PPFIA-binding protein 1a (si:dkey-207j16.2), Danio rerio

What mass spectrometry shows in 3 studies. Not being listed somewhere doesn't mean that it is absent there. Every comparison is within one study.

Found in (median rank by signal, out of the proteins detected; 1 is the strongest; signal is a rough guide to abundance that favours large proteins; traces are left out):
embryo [no. 4200 of 7700 (1 study)]
larval trunk [no. 4400 of 6800 (1 study)]
larva [no. 4200 of 6000 (1 study)]